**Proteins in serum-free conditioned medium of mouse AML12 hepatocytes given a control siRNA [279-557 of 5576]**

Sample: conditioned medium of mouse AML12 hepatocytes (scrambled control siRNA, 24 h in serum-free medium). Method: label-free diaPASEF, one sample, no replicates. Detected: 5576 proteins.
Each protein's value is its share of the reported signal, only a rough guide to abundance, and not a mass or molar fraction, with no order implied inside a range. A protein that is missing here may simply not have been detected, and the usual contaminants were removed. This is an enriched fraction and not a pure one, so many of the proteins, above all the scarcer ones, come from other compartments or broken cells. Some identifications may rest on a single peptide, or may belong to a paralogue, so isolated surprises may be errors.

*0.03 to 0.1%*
{"gene": "Acp1", "protein_name": "Low molecular weight phosphotyrosine protein phosphatase"}
{"gene": "Actn1", "protein_name": "Alpha-actinin-1"}
{"gene": "Actn4/Actn1", "protein_name": "Alpha-actinin-4"}
{"gene": "Adam9", "protein_name": "Disintegrin and metalloproteinase domain-containing protein 9"}
{"gene": "Adh5", "protein_name": "Alcohol dehydrogenase class-3"}
{"gene": "Adk", "protein_name": "Adenosine kinase"}
{"gene": "Afdn", "protein_name": "Afadin"}
{"gene": "Aimp1", "protein_name": "Aminoacyl tRNA synthase complex-interacting multifunctional protein 1"}
{"gene": "Ak2", "protein_name": "Adenylate kinase 2, mitochondrial"}
{"gene": "Akap12", "protein_name": "A-kinase anchor protein 12"}
{"gene": "Akr1b1", "protein_name": "Aldo-keto reductase family 1 member B1"}
{"gene": "Anp32e", "protein_name": "Acidic leucine-rich nuclear phosphoprotein 32 family member E"}
{"gene": "Anxa2", "protein_name": "Annexin A2"}
{"gene": "Anxa3", "protein_name": "Annexin A3"}
{"gene": "Anxa4", "protein_name": "Annexin A4"}
{"gene": "Apex1", "protein_name": "DNA repair nuclease/redox regulator APEX1"}
{"gene": "Arf5", "protein_name": "ADP-ribosylation factor 5"}
{"gene": "Atrx", "protein_name": "Transcriptional regulator ATRX"}
{"gene": "Bag6", "protein_name": "Large proline-rich protein BAG6"}
{"gene": "Bax", "protein_name": "Apoptosis regulator BAX"}
{"gene": "Bcap31", "protein_name": "B-cell receptor-associated protein 31"}
{"gene": "Bclaf1", "protein_name": "Bcl-2-associated transcription factor 1"}
{"gene": "Bola1", "protein_name": "BolA-like protein 1"}
{"gene": "Brix1", "protein_name": "Ribosome biogenesis protein BRX1 homolog"}
{"gene": "Btf3l4", "protein_name": "Transcription factor BTF3 homolog 4"}
{"gene": "C1qbp", "protein_name": "Complement component 1 Q subcomponent-binding protein, mitochondrial"}
{"gene": "Cadm1", "protein_name": "Cell adhesion molecule 1"}
{"gene": "Caprin1", "protein_name": "Caprin-1"}
{"gene": "Cbx1", "protein_name": "Chromobox protein homolog 1"}
{"gene": "Ccdc124", "protein_name": "Coiled-coil domain-containing protein 124"}
{"gene": "Ccn4", "protein_name": "CCN family member 4"}
{"gene": "Cct3", "protein_name": "T-complex protein 1 subunit gamma"}
{"gene": "Cct6a", "protein_name": "T-complex protein 1 subunit zeta"}
{"gene": "Cd14", "protein_name": "Monocyte differentiation antigen CD14"}
{"gene": "Cdc37", "protein_name": "Hsp90 co-chaperone Cdc37"}
{"gene": "Cdc5l", "protein_name": "Cell division cycle 5-like protein"}
{"gene": "Cdh1", "protein_name": "Cadherin-1"}
{"gene": "Cdv3", "protein_name": "Protein CDV3"}
{"gene": "Cfb", "protein_name": "Complement factor B"}
{"gene": "Chchd3", "protein_name": "MICOS complex subunit Mic19"}
{"gene": "Chmp4b", "protein_name": "Charged multivesicular body protein 4b"}
{"gene": "Clic4", "protein_name": "Chloride intracellular channel protein 4"}
{"gene": "Clta", "protein_name": "Clathrin light chain A"}
{"gene": "Cltb", "protein_name": "Clathrin light chain B"}
{"gene": "Cmc1", "protein_name": "COX assembly mitochondrial protein homolog"}
{"gene": "Col4a1", "protein_name": "Collagen alpha-1(IV) chain"}
{"gene": "Col4a2", "protein_name": "Collagen alpha-2(IV) chain"}
{"gene": "Coro1c", "protein_name": "Coronin-1C"}
{"gene": "Cp", "protein_name": "Ceruloplasmin"}
{"gene": "Cpe", "protein_name": "Carboxypeptidase E"}
{"gene": "Crip2", "protein_name": "Cysteine-rich protein 2"}
{"gene": "Csrp1", "protein_name": "Cysteine and glycine-rich protein 1"}
{"gene": "Ctnnd1", "protein_name": "Catenin delta-1"}
{"gene": "Ctsd", "protein_name": "Cathepsin D"}
{"gene": "Dctn2", "protein_name": "Dynactin subunit 2"}
{"gene": "Ddx21", "protein_name": "Nucleolar RNA helicase 2"}
{"gene": "Ddx39b", "protein_name": "Spliceosome RNA helicase Ddx39b"}
{"gene": "Ddx6", "protein_name": "Probable ATP-dependent RNA helicase DDX6"}
{"gene": "Dnajc8", "protein_name": "DnaJ homolog subfamily C member 8"}
{"gene": "Dsg2", "protein_name": "Desmoglein-2"}
{"gene": "Dync1i2", "protein_name": "Cytoplasmic dynein 1 intermediate chain 2"}
{"gene": "Dynlrb1", "protein_name": "Dynein light chain roadblock-type 1"}
{"gene": "Eef1g", "protein_name": "Elongation factor 1-gamma"}
{"gene": "Efemp1", "protein_name": "EGF-containing fibulin-like extracellular matrix protein 1"}
{"gene": "Efemp2", "protein_name": "EGF-containing fibulin-like extracellular matrix protein 2"}
{"gene": "Egfr", "protein_name": "Epidermal growth factor receptor"}
{"gene": "Eif1a/Eif1ax", "protein_name": "Eukaryotic translation initiation factor 1A"}
{"gene": "Eif2b4", "protein_name": "Translation initiation factor eIF2B subunit delta"}
{"gene": "Eif3c", "protein_name": "Eukaryotic translation initiation factor 3 subunit C"}
{"gene": "Eif3j1/Eif3j2", "protein_name": "Eukaryotic translation initiation factor 3 subunit J-A"}
{"gene": "Eif4a1", "protein_name": "Eukaryotic initiation factor 4A-I"}
{"gene": "Eif4a2/Eif4a1", "protein_name": "Eukaryotic initiation factor 4A-II"}
{"gene": "Eif4b", "protein_name": "Eukaryotic translation initiation factor 4B"}
{"gene": "Eif5", "protein_name": "Eukaryotic translation initiation factor 5"}
{"gene": "Elavl1", "protein_name": "ELAV-like protein 1"}
{"gene": "Epdr1", "protein_name": "Mammalian ependymin-related protein 1"}
{"gene": "Eprs1", "protein_name": "Bifunctional glutamate/proline--tRNA ligase"}
{"gene": "Fabp5", "protein_name": "Fatty acid-binding protein 5"}
{"gene": "Fam136a", "protein_name": "Protein FAM136A"}
{"gene": "Fam98b", "protein_name": "Protein FAM98B"}
{"gene": "Fau", "protein_name": "Ubiquitin-like FUBI-ribosomal protein eS30 fusion protein"}
{"gene": "Fbl", "protein_name": "rRNA 2'-O-methyltransferase fibrillarin"}
{"gene": "Fen1", "protein_name": "Flap endonuclease 1"}
{"gene": "Fhl2", "protein_name": "Four and a half LIM domains protein 2"}
{"gene": "Fkbp3", "protein_name": "Peptidyl-prolyl cis-trans isomerase FKBP3"}
{"gene": "Fstl3", "protein_name": "Follistatin-related protein 3"}
{"gene": "Fubp1", "protein_name": "Far upstream element-binding protein 1"}
{"gene": "Fus", "protein_name": "RNA-binding protein FUS"}
{"gene": "Gars1", "protein_name": "Glycine--tRNA ligase"}
{"gene": "Ggh", "protein_name": "Gamma-glutamyl hydrolase"}
{"gene": "Glo1", "protein_name": "Lactoylglutathione lyase"}
{"gene": "Glrx3", "protein_name": "Glutaredoxin-3"}
{"gene": "Gmfb", "protein_name": "Glia maturation factor beta"}
{"gene": "Gpd1", "protein_name": "Glycerol-3-phosphate dehydrogenase [NAD(+)], cytoplasmic"}
{"gene": "Grn", "protein_name": "Progranulin"}
{"gene": "Gsta3", "protein_name": "Glutathione S-transferase A3"}
{"gene": "Gstp1", "protein_name": "Glutathione S-transferase P 1"}
{"gene": "Gtf2f1", "protein_name": "General transcription factor IIF subunit 1"}
{"gene": "H1-0", "protein_name": "Histone H1.0"}
{"gene": "H1-5", "protein_name": "Histone H1.5"}
{"gene": "Hmgn5", "protein_name": "High mobility group nucleosome-binding domain-containing protein 5"}
{"gene": "Hnrnpdl", "protein_name": "Heterogeneous nuclear ribonucleoprotein D-like"}
{"gene": "Hnrnpf", "protein_name": "Heterogeneous nuclear ribonucleoprotein F"}
{"gene": "Hnrnph1/Hnrnph2", "protein_name": "Heterogeneous nuclear ribonucleoprotein H"}
{"gene": "Hnrnpl", "protein_name": "Heterogeneous nuclear ribonucleoprotein L"}
{"gene": "Hnrnpul2", "protein_name": "Heterogeneous nuclear ribonucleoprotein U-like protein 2"}
{"gene": "Hpcal1", "protein_name": "Hippocalcin-like protein 1"}
{"gene": "Hsbp1", "protein_name": "Heat shock factor-binding protein 1"}
{"gene": "Hsp90b1/Hsp90ab1", "protein_name": "Endoplasmin"}
{"gene": "Hspb1", "protein_name": "Heat shock protein beta-1"}
{"gene": "Hspg2", "protein_name": "Basement membrane-specific heparan sulfate proteoglycan core protein"}
{"gene": "Hypk", "protein_name": "Huntingtin-interacting protein K"}
{"gene": "Ifnar2", "protein_name": "Interferon alpha/beta receptor 2"}
{"gene": "Jakmip3", "protein_name": "Janus kinase and microtubule-interacting protein 3"}
{"gene": "Jpt1", "protein_name": "Jupiter microtubule associated homolog 1"}
{"gene": "Jpt2", "protein_name": "Jupiter microtubule associated homolog 2"}
{"gene": "Khsrp", "protein_name": "Far upstream element-binding protein 2"}
{"gene": "Lad1", "protein_name": "Ladinin-1"}
{"gene": "Lasp1", "protein_name": "LIM and SH3 domain protein 1"}
{"gene": "Ldha", "protein_name": "L-lactate dehydrogenase A chain"}
{"gene": "Lgals3bp", "protein_name": "Galectin-3-binding protein"}
{"gene": "Loxl2", "protein_name": "Lysyl oxidase homolog 2"}
{"gene": "Lpp", "protein_name": "Lipoma-preferred partner homolog"}
{"gene": "Lsm3", "protein_name": "U6 snRNA-associated Sm-like protein LSm3"}
{"gene": "Lsm4", "protein_name": "U6 snRNA-associated Sm-like protein LSm4"}
{"gene": "Lsm5", "protein_name": "U6 snRNA-associated Sm-like protein LSm5"}
{"gene": "Lsm8", "protein_name": "U6 snRNA-associated Sm-like protein LSm8"}
{"gene": "Ltbp3", "protein_name": "Latent-transforming growth factor beta-binding protein 3"}
{"gene": "Luc7l2", "protein_name": "Putative RNA-binding protein Luc7-like 2"}
{"gene": "Lzic", "protein_name": "Protein LZIC"}
{"gene": "Macroh2a1", "protein_name": "Core histone macro-H2A.1"}
{"gene": "Manf", "protein_name": "Mesencephalic astrocyte-derived neurotrophic factor"}
{"gene": "Map4", "protein_name": "Microtubule-associated protein 4"}
{"gene": "Mapre1", "protein_name": "Microtubule-associated protein RP/EB family member 1"}
{"gene": "Matr3", "protein_name": "Matrin-3"}
{"gene": "Mcm5", "protein_name": "DNA replication licensing factor MCM5"}
{"gene": "Mki67", "protein_name": "Proliferation marker protein Ki-67"}
{"gene": "Msn", "protein_name": "Moesin"}
{"gene": "Mtdh", "protein_name": "Protein LYRIC"}
{"gene": "Myh11/Myh9", "protein_name": "Myosin-11"}
{"gene": "Myl3", "protein_name": "Myosin light chain 3"}
{"gene": "Myo18a", "protein_name": "Unconventional myosin-XVIIIa"}
{"gene": "Myof", "protein_name": "Myoferlin"}
{"gene": "Myrf", "protein_name": "Myelin regulatory factor"}
{"gene": "Nap1l4", "protein_name": "Nucleosome assembly protein 1-like 4"}
{"gene": "Napa", "protein_name": "Alpha-soluble NSF attachment protein"}
{"gene": "Nasp", "protein_name": "Nuclear autoantigenic sperm protein"}
{"gene": "Nherf1", "protein_name": "Na(+)/H(+) exchange regulatory cofactor NHE-RF1"}
{"gene": "Nme2", "protein_name": "Nucleoside diphosphate kinase B"}
{"gene": "Nono", "protein_name": "Non-POU domain-containing octamer-binding protein"}
{"gene": "Nucb2", "protein_name": "Nucleobindin-2"}
{"gene": "Nudc", "protein_name": "Nuclear migration protein nudC"}
{"gene": "Nudcd3", "protein_name": "NudC domain-containing protein 3"}
{"gene": "Oaf", "protein_name": "Out at first protein homolog"}
{"gene": "Pa2g4", "protein_name": "Proliferation-associated protein 2G4"}
{"gene": "Pabpn1", "protein_name": "Polyadenylate-binding protein 2"}
{"gene": "Park7", "protein_name": "Parkinson disease protein 7 homolog"}
{"gene": "Pcbp2", "protein_name": "Poly(rC)-binding protein 2"}
{"gene": "Pcna", "protein_name": "Proliferating cell nuclear antigen"}
{"gene": "Pdcd4", "protein_name": "Programmed cell death protein 4"}
{"gene": "Pdia3", "protein_name": "Protein disulfide-isomerase A3"}
{"gene": "Pdlim7", "protein_name": "PDZ and LIM domain protein 7"}
{"gene": "Pds5b", "protein_name": "Sister chromatid cohesion protein PDS5 homolog B"}
{"gene": "Pgrmc1", "protein_name": "Membrane-associated progesterone receptor component 1"}
{"gene": "Phax", "protein_name": "Phosphorylated adapter RNA export protein"}
{"gene": "Polk", "protein_name": "DNA polymerase kappa"}
{"gene": "Ppa1", "protein_name": "Inorganic pyrophosphatase"}
{"gene": "Ppib", "protein_name": "Peptidyl-prolyl cis-trans isomerase B"}
{"gene": "Ppp1ca/Ppp1cb/Ppp1cc", "protein_name": "Serine/threonine-protein phosphatase PP1-alpha catalytic subunit"}
{"gene": "Pqbp1", "protein_name": "Polyglutamine-binding protein 1"}
{"gene": "Prdx2", "protein_name": "Peroxiredoxin-2"}
{"gene": "Prdx4", "protein_name": "Peroxiredoxin-4"}
{"gene": "Prmt1", "protein_name": "Protein arginine N-methyltransferase 1"}
{"gene": "Proc", "protein_name": "Vitamin K-dependent protein C"}
{"gene": "Prp4k", "protein_name": "Serine/threonine-protein kinase PRP4 homolog"}
{"gene": "Prph/Vim", "protein_name": "Peripherin"}
{"gene": "Prrc2c", "protein_name": "Protein PRRC2C"}
{"gene": "Ptges3", "protein_name": "Prostaglandin E synthase 3"}
{"gene": "Ptprk", "protein_name": "Receptor-type tyrosine-protein phosphatase kappa"}
{"gene": "Qars1", "protein_name": "Glutamine--tRNA ligase"}
{"gene": "Rad23b", "protein_name": "UV excision repair protein RAD23 homolog B"}
{"gene": "Ran", "protein_name": "GTP-binding nuclear protein Ran"}
{"gene": "Rbfox2", "protein_name": "RNA binding protein fox-1 homolog 2"}
{"gene": "Rbm39", "protein_name": "RNA-binding protein 39"}
{"gene": "Rbp1", "protein_name": "Retinol-binding protein 1"}
{"gene": "Rdx", "protein_name": "Radixin"}
{"gene": "Rida", "protein_name": "2-iminobutanoate/2-iminopropanoate deaminase"}
{"gene": "Rnaset2a/Rnaset2b", "protein_name": "Ribonuclease T2-A"}
{"gene": "Rpl11", "protein_name": "Large ribosomal subunit protein uL5"}
{"gene": "Rpl18a", "protein_name": "Large ribosomal subunit protein eL20"}
{"gene": "Rpl26", "protein_name": "Large ribosomal subunit protein uL24"}
{"gene": "Rpl3", "protein_name": "Large ribosomal subunit protein uL3"}
{"gene": "Rpl31", "protein_name": "Large ribosomal subunit protein eL31"}
{"gene": "Rpl38", "protein_name": "Large ribosomal subunit protein eL38"}
{"gene": "Rpl5", "protein_name": "Large ribosomal subunit protein uL18"}
{"gene": "Rpl6", "protein_name": "Large ribosomal subunit protein eL6"}
{"gene": "Rplp0", "protein_name": "Large ribosomal subunit protein uL10"}
{"gene": "Rplp1", "protein_name": "Large ribosomal subunit protein P1"}
{"gene": "Rps10", "protein_name": "Small ribosomal subunit protein eS10"}
{"gene": "Rps14", "protein_name": "Small ribosomal subunit protein uS11"}
{"gene": "Rps15", "protein_name": "Small ribosomal subunit protein uS19"}
{"gene": "Rps19", "protein_name": "Small ribosomal subunit protein eS19"}
{"gene": "Rps23", "protein_name": "Small ribosomal subunit protein uS12"}
{"gene": "Rps25", "protein_name": "Small ribosomal subunit protein eS25"}
{"gene": "Rps3a", "protein_name": "Small ribosomal subunit protein eS1"}
{"gene": "Rps6", "protein_name": "Small ribosomal subunit protein eS6"}
{"gene": "Rps8", "protein_name": "Small ribosomal subunit protein eS8"}
{"gene": "Rps9", "protein_name": "Small ribosomal subunit protein uS4"}
{"gene": "Rtn4", "protein_name": "Reticulon-4"}
{"gene": "Safb/Safb2", "protein_name": "Scaffold attachment factor B1"}
{"gene": "Sars1", "protein_name": "Serine--tRNA ligase, cytoplasmic"}
{"gene": "Sdc4", "protein_name": "Syndecan-4"}
{"gene": "Sdcbp", "protein_name": "Syntenin-1"}
{"gene": "Sdf4", "protein_name": "45 kDa calcium-binding protein"}
{"gene": "Selenop", "protein_name": "Selenoprotein P"}
{"gene": "Septin9", "protein_name": "Septin-9"}
{"gene": "Serpine1", "protein_name": "Plasminogen activator inhibitor 1"}
{"gene": "Sf3b1", "protein_name": "Splicing factor 3B subunit 1"}
{"gene": "Sgta", "protein_name": "Small glutamine-rich tetratricopeptide repeat-containing protein alpha"}
{"gene": "Skp1", "protein_name": "S-phase kinase-associated protein 1"}
{"gene": "Smarca5", "protein_name": "SWI/SNF-related matrix-associated actin-dependent regulator of chromatin subfamily A member 5"}
{"gene": "Smarcc1/Smarcc2", "protein_name": "SWI/SNF complex subunit SMARCC1"}
{"gene": "Smndc1", "protein_name": "Survival of motor neuron-related-splicing factor 30"}
{"gene": "Snrnp200", "protein_name": "U5 small nuclear ribonucleoprotein 200 kDa helicase"}
{"gene": "Snrnp70", "protein_name": "U1 small nuclear ribonucleoprotein 70 kDa"}
{"gene": "Snrpa1", "protein_name": "U2 small nuclear ribonucleoprotein A'"}
{"gene": "Snrpb2", "protein_name": "U2 small nuclear ribonucleoprotein B''"}
{"gene": "Snrpd3", "protein_name": "Small nuclear ribonucleoprotein Sm D3"}
{"gene": "Snu13", "protein_name": "NHP2-like protein 1"}
{"gene": "Snx5", "protein_name": "Sorting nexin-5"}
{"gene": "Spon2", "protein_name": "Spondin-2"}
{"gene": "Spr", "protein_name": "Sepiapterin reductase"}
{"gene": "Srrm1", "protein_name": "Serine/arginine repetitive matrix protein 1"}
{"gene": "Srrm2", "protein_name": "Serine/arginine repetitive matrix protein 2"}
{"gene": "Srsf10", "protein_name": "Serine/arginine-rich splicing factor 10"}
{"gene": "Srsf9", "protein_name": "Serine/arginine-rich splicing factor 9"}
{"gene": "Ssrp1", "protein_name": "FACT complex subunit SSRP1"}
{"gene": "Stc2", "protein_name": "Stanniocalcin-2"}
{"gene": "Strbp/Ilf3", "protein_name": "Spermatid perinuclear RNA-binding protein"}
{"gene": "Strn4", "protein_name": "Striatin-4"}
{"gene": "Stx7", "protein_name": "Syntaxin-7"}
{"gene": "Sumo1", "protein_name": "Small ubiquitin-related modifier 1"}
{"gene": "Syncrip", "protein_name": "Heterogeneous nuclear ribonucleoprotein Q"}
{"gene": "Tagln3", "protein_name": "Transgelin-3"}
{"gene": "Taldo1", "protein_name": "Transaldolase"}
{"gene": "Tardbp", "protein_name": "TAR DNA-binding protein 43"}
{"gene": "Tbca", "protein_name": "Tubulin-specific chaperone A"}
{"gene": "Tcn2", "protein_name": "Transcobalamin-2"}
{"gene": "Tes", "protein_name": "Testin"}
{"gene": "Tgm2", "protein_name": "Protein-glutamine gamma-glutamyltransferase 2"}
{"gene": "Timm8a1", "protein_name": "Mitochondrial import inner membrane translocase subunit Tim8 A"}
{"gene": "Timm8b", "protein_name": "Mitochondrial import inner membrane translocase subunit Tim8 B"}
{"gene": "Tjp1", "protein_name": "Tight junction protein 1"}
{"gene": "Tmod3", "protein_name": "Tropomodulin-3"}
{"gene": "Tmsb4x/Tmsb10", "protein_name": "Thymosin beta-4"}
{"gene": "Tnfrsf12a", "protein_name": "Tumor necrosis factor receptor superfamily member 12A"}
{"gene": "Top1", "protein_name": "DNA topoisomerase 1"}
{"gene": "Top2b", "protein_name": "DNA topoisomerase 2-beta"}
{"gene": "Tp53bp1", "protein_name": "TP53-binding protein 1"}
{"gene": "Txn2", "protein_name": "Thioredoxin, mitochondrial"}
{"gene": "U2af1", "protein_name": "Splicing factor U2AF 35 kDa subunit"}
{"gene": "U2af2", "protein_name": "Splicing factor U2AF 65 kDa subunit"}
{"gene": "Uap1l1", "protein_name": "UDP-N-acetylhexosamine pyrophosphorylase-like protein 1"}
{"gene": "Uba1", "protein_name": "Ubiquitin-like modifier-activating enzyme 1"}
{"gene": "Ube2n", "protein_name": "Ubiquitin-conjugating enzyme E2 N"}
{"gene": "Ubfd1", "protein_name": "Ubiquitin domain-containing protein UBFD1"}
{"gene": "Ubqln1", "protein_name": "Ubiquilin-1"}
{"gene": "Ubxn1", "protein_name": "UBX domain-containing protein 1"}
{"gene": "Usp14", "protein_name": "Ubiquitin carboxyl-terminal hydrolase 14"}
{"gene": "Uts2b", "protein_name": "Urotensin-2B"}
{"gene": "Vapa", "protein_name": "Vesicle-associated membrane protein-associated protein A"}
{"gene": "Vapb/Vapa", "protein_name": "Vesicle-associated membrane protein-associated protein B"}
{"gene": "Vasp", "protein_name": "Vasodilator-stimulated phosphoprotein"}
{"gene": "Vat1", "protein_name": "Synaptic vesicle membrane protein VAT-1 homolog"}
{"gene": "Vcp", "protein_name": "Transitional endoplasmic reticulum ATPase"}
{"gene": "Ybx3", "protein_name": "Y-box-binding protein 3"}
{"gene": "Zc3h11a", "protein_name": "Zinc finger CCCH domain-containing protein 11A"}
{"gene": "Zc3h15", "protein_name": "Zinc finger CCCH domain-containing protein 15"}
{"gene": "Zyx", "protein_name": "Zyxin"}